**50S ribosomal protein L20 (rplT), Acinetobacter baumannii [D0CA76]**

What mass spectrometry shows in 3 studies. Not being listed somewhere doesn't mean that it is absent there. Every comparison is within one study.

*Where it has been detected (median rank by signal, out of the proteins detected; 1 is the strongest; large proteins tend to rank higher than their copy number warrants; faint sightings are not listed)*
cultured cells; no. 470 of 1800 (3 studies, 97 to 790)

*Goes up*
xanthocillin X vs DMSO, in Acinetobacter baumannii ATCC 19606 cells: 1.8× (n=4)
lyophilized vs flash-frozen cell pellets before bead-beating, in cultured Acinetobacter baumannii multi-drug resistant environmental strain AB472 cells grown in LB broth: 7.9× (n=5)